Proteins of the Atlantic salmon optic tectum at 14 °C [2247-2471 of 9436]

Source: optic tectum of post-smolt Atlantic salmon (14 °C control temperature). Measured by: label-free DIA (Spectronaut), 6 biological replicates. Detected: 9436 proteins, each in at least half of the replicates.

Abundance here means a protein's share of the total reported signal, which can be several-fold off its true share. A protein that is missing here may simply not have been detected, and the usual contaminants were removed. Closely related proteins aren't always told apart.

| symbol | description | amount (ppm) | seen in |
| --- | --- | --- | --- |
| LOC106575368 | Transformer-2 protein homolog beta-like | 40 | 6/6 |
| CSK22 | Casein kinase II subunit alpha | 40 | 6/6 |
| LOC106612227 | Septin | 40 | 6/6 |
| ubr4 | E3 ubiquitin-protein ligase UBR4 | 40 | 6/6 |
| PDIA6 | Protein disulfide-isomerase A6 | 40 | 6/6 |
| tjp1 | Tight junction protein ZO-1 isoform X1 | 40 | 6/6 |
| macd1 | MACRO domain-containing protein 1 isoform X1 | 39 | 6/6 |
| LOC106572845 | Transporter | 39 | 6/6 |
| LOC106607941 | Protein SOGA3-like | 39 | 6/6 |
| sgip1 | SH3-containing GRB2-like protein 3-interacting protein 1 isoform X1 | 39 | 6/6 |
| ppp1r7 | Protein phosphatase 1 regulatory (Inhibitor) subunit 7 | 39 | 6/6 |
| aacs | Acetoacetyl-CoA synthetase | 39 | 6/6 |
| LOC106583219 | Proliferation-associated protein 2G4-like | 39 | 6/6 |
| LOC106592181 | Collagen alpha-2(VI) chain-like | 39 | 6/6 |
| NIT2 | Nitrilase homolog 2 | 39 | 6/6 |
| LOC106602387 | Scrapie-responsive protein 1-like | 39 | 6/6 |
| LOC106603690 | Serine/arginine-rich splicing factor 7-like isoform X2 | 39 | 6/6 |
| adar | Double-stranded RNA-specific adenosine deaminase | 39 | 6/6 |
| LOC106567067 | Chromobox protein homolog 5-like | 39 | 6/6 |
| LOC106577840 | UPF0687 protein C20orf27 homolog | 39 | 6/6 |
| mtx1 | Metaxin | 39 | 6/6 |
| LOC106612829 | phosphoserine phosphatase | 39 | 6/6 |
| LOC106560836 | Leucine-rich repeat-containing protein 16B-like | 39 | 6/6 |
| LOC106593873 | Ryanodine receptor 2-like | 39 | 6/6 |
| LOC106602744 | Tripartite motif-containing protein 2 isoform X1 | 39 | 6/6 |
| LOC106579514 | Phospholipid-transporting ATPase | 39 | 6/6 |
| LOC106581539 | Cell adhesion molecule 2-like isoform X1 | 39 | 6/6 |
| LOC106587460 | Synaptotagmin-9-like | 39 | 6/6 |
| LOC106582918 | Cytochrome b-c1 complex subunit 1, mitochondrial-like | 39 | 6/6 |
| LOC106600149 | Phosphatidylinositol 4-phosphate 5-kinase type-1 gamma-like isoform X1 | 39 | 6/6 |
| LOC106565256 | aminoacyl-tRNA hydrolase | 39 | 6/6 |
| LOC106571678 | Neurexin-3b isoform X1 | 39 | 6/6 |
| LOC106584198 | Uncharacterized protein isoform X1 | 39 | 6/6 |
| LOC106579185 | Myosin phosphatase Rho-interacting protein isoform X5 | 39 | 6/6 |
| CPNS1 | Calpain small subunit 1 | 39 | 6/6 |
| DHCA | carbonyl reductase (NADPH) | 39 | 6/6 |
| GSH0 | GCS light chain | 39 | 6/6 |
| LOC106588035 | Tubulin polymerization-promoting protein family member 3-like | 39 | 6/6 |
| LOC106586372 | Splicing factor 3B subunit 1 isoform X1 | 39 | 6/6 |
| LOC106573416 | selenide, water dikinase | 39 | 6/6 |
| ANXA3 | Annexin | 39 | 6/6 |
| NKCC1a | Na/K/2Cl co-transporter | 39 | 6/6 |
| LOC106578489 | Tissue factor | 39 | 6/6 |
| LOC106568098 | Eukaryotic peptide chain release factor subunit 1 | 39 | 6/6 |
| LOC106579864 | Leucine-rich repeat LGI family member 3-like | 39 | 6/6 |
| LOC106563307 | Delta-aminolevulinic acid dehydratase | 39 | 6/6 |
| ATPG | ATP synthase subunit gamma | 39 | 6/6 |
| LOC106571136 | Cerebellin-2-like | 39 | 6/6 |
| NH2L1 | Ribonucloprotein | 39 | 6/6 |
| IMPA1 | Inositol-1-monophosphatase | 38 | 6/6 |
| LOC106586892 | Syntaxin-binding protein 5-like isoform X2 | 38 | 6/6 |
| atp5s | ATP synthase subunit s, mitochondrial isoform X2 | 38 | 6/6 |
| VPS36 | Vacuolar protein-sorting-associated protein 36 | 38 | 6/6 |
| LOC106569807 | non-specific serine/threonine protein kinase | 38 | 6/6 |
| LOC106571124 | non-specific serine/threonine protein kinase | 38 | 6/6 |
| LOC106563906 | Cell adhesion molecule 2-like | 38 | 6/6 |
| LOC106593400 | Ryanodine receptor 2-like | 38 | 6/6 |
| dynlrb2 | Dynein light chain roadblock | 38 | 6/6 |
| LOC106608042 | Otoferlin-like | 38 | 6/6 |
| LOC106568747 | phosphatidylinositol-4,5-bisphosphate 3-kinase | 38 | 6/6 |
| LOC106563216 | Stomatin-like protein 2, mitochondrial | 38 | 6/6 |
| syn3 | Synapsin-3 | 38 | 6/6 |
| LOC106576158 | Sulfotransferase | 38 | 6/6 |
| gng4 | Guanine nucleotide-binding protein subunit gamma | 38 | 6/6 |
| LOC106582025 | Rho guanine nucleotide exchange factor 7-like isoform X2 | 38 | 6/6 |
| LOC106607285 | DnaJ homolog subfamily C member 7-like isoform X1 | 38 | 6/6 |
| LOC106613507 | protein-tyrosine-phosphatase | 38 | 6/6 |
| LOC106568363 | Short-chain specific acyl-CoA dehydrogenase, mitochondrial-like | 38 | 6/6 |
| LOC106590488 | MICOS complex subunit | 38 | 6/6 |
| LOC106589958 | Calpain-1 catalytic subunit-like | 38 | 6/6 |
| dlg1 | Disks large homolog 1 isoform X1 | 38 | 6/6 |
| LOC106571155 | Prolyl endopeptidase | 38 | 6/6 |
| CDC37 | Hsp90 co-chaperone Cdc37 | 38 | 6/6 |
| LOC106567578 | Adapter molecule crk-like | 38 | 6/6 |
| LOC106607442 | Adenylosuccinate lyase | 38 | 6/6 |
| vps52 | Vacuolar protein sorting-associated protein 52 homolog | 38 | 6/6 |
| LOC106588410 | Uncharacterized protein | 38 | 6/6 |
| LOC106589411 | Protein kinase C | 38 | 6/6 |
| LOC106568872 | Carbonic anhydrase-related protein-like isoform X1 | 38 | 6/6 |
| BR44L | Mitochondrial pyruvate carrier | 38 | 6/6 |
| RL23 | 60S ribosomal protein L23 | 38 | 6/6 |
| LOC106581602 | Nectin-1-like | 38 | 6/6 |
| LIN7B | Protein lin-7 homolog | 38 | 6/6 |
| LOC106609255 | Synapsin-3-like | 38 | 6/6 |
| LOC106602321 | Ras GTPase-activating protein-binding protein 2-like isoform X2 | 38 | 6/6 |
| LOC106605341 | Chondroitin sulfate proteoglycan 5-like isoform X1 | 38 | 6/6 |
| CYBP | Calcyclin-binding protein | 38 | 6/6 |
| LOC106579201 | Pentraxin family member | 38 | 6/6 |
| LOC106572119 | Syntenin-1-like | 37 | 6/6 |
| TMED9 | Transmembrane emp24 domain-containing protein 9 | 37 | 6/6 |
| LOC106567181 | Diacylglycerol kinase | 37 | 6/6 |
| LOC106601408 | Neuronal pentraxin-1-like | 37 | 6/6 |
| LOC106576265 | DNA helicase | 37 | 6/6 |
| LOC106590151 | 39S ribosomal protein L15, mitochondrial | 37 | 6/6 |
| dnajb4 | DnaJ homolog subfamily B member 4 isoform X1 | 37 | 6/6 |
| LOC106577771 | Neuroligin-2-like | 37 | 6/6 |
| LOC106579709 | Abl interactor 1-like isoform X1 | 37 | 6/6 |
| LOC106601133 | SRC kinase signaling inhibitor 1-like isoform X1 | 37 | 6/6 |
| LOC106579935 | Aspartate beta-hydroxylase domain-containing protein 2-like | 37 | 6/6 |
| LOC106613802 | Guanine nucleotide-binding protein subunit alpha-11 isoform X2 | 37 | 6/6 |
| AR6P1 | ADP-ribosylation factor-like protein 6-interacting protein 1 | 37 | 6/6 |
| tmx3 | Protein disulfide-isomerase TMX3 | 37 | 6/6 |
| LOC106569895 | T-complex protein 1 subunit gamma | 37 | 6/6 |
| LOC106603606 | Sodium/potassium-transporting ATPase subunit beta | 37 | 6/6 |
| eml4 | Echinoderm microtubule-associated protein-like 4 isoform X1 | 37 | 6/6 |
| hapln1 | Hyaluronan and proteoglycan link protein 1 | 37 | 6/6 |
| LOC106605012 | inositol-polyphosphate 5-phosphatase | 37 | 6/6 |
| sdcbp | Syntenin-1 isoform X2 | 37 | 6/6 |
| LOC106585520 | Nuclear receptor corepressor 2-like | 37 | 6/6 |
| LOC106612311 | Actin cytoskeleton-regulatory complex protein PAN1-like | 37 | 6/6 |
| PNPO | pyridoxal 5'-phosphate synthase | 37 | 6/6 |
| rbm45 | RNA-binding protein 45 | 37 | 6/6 |
| LOC106560819 | N-terminal EF-hand calcium-binding protein 2-like isoform X1 | 37 | 6/6 |
| LOC106580364 | CAP-Gly domain-containing linker protein 1-like isoform X1 | 37 | 6/6 |
| LOC106608429 | Tripartite motif-containing protein 2-like | 37 | 6/6 |
| coq5 | 2-methoxy-6-polyprenyl-1,4-benzoquinol methylase, mitochondrial | 37 | 6/6 |
| LOC106570207 | Protein rapunzel | 37 | 6/6 |
| LOC106583613 | Plectin-like isoform X1 | 37 | 6/6 |
| RS5 | 40S ribosomal protein S5 | 37 | 6/6 |
| parp1 | Poly [ADP-ribose] polymerase | 37 | 6/6 |
| LOC106583605 | Keratin, type II cytoskeletal 8-like | 37 | 5/6 |
| LOC106568190 | Small G protein signaling modulator 1-like isoform X1 | 37 | 6/6 |
| METK1 | S-adenosylmethionine synthase | 37 | 6/6 |
| LOC106599706 | Cadherin-2-like | 37 | 6/6 |
| LOC106608940 | Carboxylic ester hydrolase | 37 | 6/6 |
| MDHC | Malate dehydrogenase | 37 | 6/6 |
| LOC106607745 | Ankyrin-3-like isoform X1 | 37 | 6/6 |
| LOC106602086 | Ankyrin-2-like | 37 | 6/6 |
| LOC106580440 | LETM1 domain-containing protein LETM2, mitochondrial-like | 37 | 6/6 |
| ykt6 | Synaptobrevin homolog YKT6 isoform X1 | 37 | 6/6 |
| klc1 | Kinesin light chain | 37 | 6/6 |
| capns1 | Calpain small subunit 1 | 37 | 6/6 |
| LOC106582184 | Thrombospondin type-1 domain-containing protein 7A-like isoform X1 | 37 | 6/6 |
| LOC106583006 | Rap1 GTPase-activating protein 1-like isoform X1 | 37 | 6/6 |
| LOC106588334 | Acidic leucine-rich nuclear phosphoprotein 32 family member | 37 | 6/6 |
| canx | Calnexin isoform X1 | 37 | 6/6 |
| TPM4 | Tropomyosin alpha-4 chain | 37 | 6/6 |
| LOC106570091 | Secretory carrier-associated membrane protein | 37 | 6/6 |
| LOC106581384 | Stromal interaction molecule 1-like isoform X1 | 37 | 6/6 |
| LOC106563191 | S-adenosylmethionine synthase | 37 | 6/6 |
| LOC106577878 | Ubiquitin carboxyl-terminal hydrolase | 37 | 6/6 |
| LOC106605617 | Amyloid-like protein 1 isoform X1 | 36 | 6/6 |
| LOC106606243 | Rho GTPase-activating protein 44-like | 36 | 6/6 |
| LOC100380636 | 5'-3' exoribonuclease | 36 | 6/6 |
| LOC106568852 | Glypican-1-like | 36 | 6/6 |
| mkk6c | MAPK kinase 6c | 36 | 6/6 |
| IF2B | Eukaryotic translation initiation factor 2 subunit 2 | 36 | 6/6 |
| API5 | Apoptosis inhibitor 5 | 36 | 6/6 |
| anx11 | Annexin | 36 | 6/6 |
| LOC106611724 | RNA-binding motif protein, X chromosome-like isoform X1 | 36 | 6/6 |
| apoa1bp | NAD(P)H-hydrate epimerase | 36 | 6/6 |
| GALK2 | N-acetylgalactosamine kinase | 36 | 6/6 |
| 5NT1A | Cytosolic 5-nucleotidase 1A | 36 | 6/6 |
| LOC106581595 | Haptoglobin-like | 36 | 6/6 |
| LOC106563909 | Amino acid transporter | 36 | 6/6 |
| LNPB | Endoplasmic reticulum junction formation protein lunapark | 36 | 6/6 |
| LOC106604042 | Superoxide dismutase | 36 | 6/6 |
| LOC106582941 | Calcium-dependent secretion activator 1-like | 36 | 6/6 |
| LOC106583361 | ERC protein 2-like | 36 | 6/6 |
| RS17 | 40S ribosomal protein S17 | 36 | 6/6 |
| LOC100194664 | Vps20-associated 1 like 1 | 36 | 6/6 |
| LOC106609848 | Cullin-associated NEDD8-dissociated protein 1-like | 36 | 6/6 |
| LOC106608861 | Prostaglandin reductase 1 | 36 | 6/6 |
| LOC106586030 | Guanine nucleotide-binding protein G(I)/G(S)/G(O) subunit gamma-13-like isoform X1 | 36 | 6/6 |
| LOC106574534 | Mitogen-activated protein kinase kinase kinase kinase 4-like isoform X1 | 36 | 6/6 |
| LOC106608718 | Neuroligin-2-like isoform X1 | 36 | 6/6 |
| LOC106606779 | Uncharacterized protein C19orf52-like | 36 | 6/6 |
| mrpl17 | 39S ribosomal protein L17, mitochondrial | 36 | 6/6 |
| PFD2 | Prefoldin subunit 2 | 36 | 6/6 |
| LOC106611641 | Choline transporter-like protein 1 isoform X1 | 36 | 6/6 |
| VAPB | Vesicle-associated membrane protein-associated protein B-like isoform X2 | 36 | 6/6 |
| PECI | Enoyl-CoA delta isomerase 2, mitochondrial-like isoform X1 | 36 | 6/6 |
| LOC106585163 | Polyadenylate-binding protein-interacting protein 1-like | 36 | 6/6 |
| CTL2 | Choline transporter-like protein | 36 | 6/6 |
| ATPD | ATP synthase F1 subunit delta | 36 | 6/6 |
| LOC106572444 | Proteolipid protein 2-like | 36 | 6/6 |
| LOC106583332 | ADP-ribosylation factor GTPase-activating protein 1-like isoform X1 | 36 | 6/6 |
| LOC106579024 | Vesicle transport through interaction with t-SNAREs homolog 1A-like isoform X1 | 36 | 6/6 |
| LOC106567410 | Calcium-transporting ATPase | 36 | 6/6 |
| LOC106563875 | Protocadherin-16-like | 36 | 6/6 |
| LOC106581042 | Vacuolar protein sorting-associated protein 53 homolog | 36 | 6/6 |
| LOC106572175 | Mitochondrial carrier homolog 1-like | 36 | 6/6 |
| BT3L4 | Transcription factor BTF3 | 36 | 6/6 |
| LOC106608653 | Coronin | 36 | 6/6 |
| LOC106603108 | non-specific serine/threonine protein kinase | 36 | 6/6 |
| LOC106587947 | Tetraspanin | 36 | 6/6 |
| LOC106601790 | Aminoacyl tRNA synthase complex-interacting multifunctional protein 2-like | 36 | 6/6 |
| LOC106599254 | Rho GTPase-activating protein 21-like isoform X1 | 36 | 6/6 |
| LOC106603903 | C-terminal-binding protein 1-like isoform X1 | 36 | 6/6 |
| LOC106577335 | Ryanodine receptor 2-like | 36 | 6/6 |
| LOC106588564 | Hepatoma-derived growth factor-like isoform X1 | 36 | 6/6 |
| COX17 | Cytochrome c oxidase copper chaperone | 36 | 6/6 |
| LOC100196171 | All-trans-retinol 13,14-reductase | 36 | 6/6 |
| gdh3.1 | glutamate dehydrogenase | 36 | 6/6 |
| LOC106580606 | AP complex subunit sigma | 36 | 6/6 |
| LOC106575763 | Arf-GAP with GTPase, ANK repeat and PH domain-containing protein 1 | 36 | 6/6 |
| LOC106578367 | Hydroxymethylglutaryl-CoA lyase, mitochondrial | 35 | 6/6 |
| ufc1 | Ubiquitin-fold modifier-conjugating enzyme 1 | 35 | 6/6 |
| LOC106565914 | Voltage-gated potassium channel subunit beta-1 | 35 | 6/6 |
| LOC106568264 | Versican core protein-like | 35 | 6/6 |
| LOC106566785 | Inosine-5'-monophosphate dehydrogenase | 35 | 6/6 |
| LOC106608335 | SH3 domain-binding glutamic acid-rich-like protein | 35 | 6/6 |
| LOC106571204 | Serine/threonine protein phosphatase 2A regulatory subunit | 35 | 6/6 |
| LOC106584712 | Neuroplastin-like isoform X1 | 35 | 6/6 |
| PPM1G | Phosphatase 1G | 35 | 6/6 |
| uso1 | General vesicular transport factor p115 | 35 | 6/6 |
| LOC106562977 | Heterogeneous nuclear ribonucleoprotein R | 35 | 6/6 |
| rpl35 | 60S ribosomal protein L35 | 35 | 6/6 |
| LOC106573449 | Protein piccolo-like isoform X1 | 35 | 6/6 |
| LOC106565257 | Plexin-B1-like isoform X1 | 35 | 6/6 |
| LOC106603747 | GATS-like protein 2 | 35 | 6/6 |
| LOC106570862 | Carnitine O-acetyltransferase-like | 35 | 6/6 |
| LOC106603944 | Complement component 1 Q subcomponent-binding protein, mitochondrial | 35 | 6/6 |
| nrxn1 | Neurexin-1-beta isoform X1 | 35 | 6/6 |
| LOC106570688 | Histone deacetylase | 35 | 6/6 |
| LOC106567667 | Protein phosphatase 1E-like | 35 | 6/6 |
| LOC100380863 | SLIT-ROBO Rho GTPase-activating protein 3 isoform X1 | 35 | 6/6 |
| LOC106571947 | Glucose-6-phosphate 1-dehydrogenase | 35 | 6/6 |
| HNRL1 | Heterogeneous nuclear ribonucleoprotein U-like protein 1 | 35 | 6/6 |
| gsh1 | Glutamate--cysteine ligase | 35 | 6/6 |
| CIB1 | Calcium and integrin-binding protein 1 | 35 | 6/6 |
| LOC106590040 | Kinesin-like protein | 35 | 6/6 |
| LOC106609412 | NADH-cytochrome b5 reductase | 35 | 6/6 |
| MECR | Trans-2-enoyl-CoA reductase, mitochondrial | 35 | 6/6 |
| ufm1 | Ubiquitin-fold modifier 1 | 35 | 6/6 |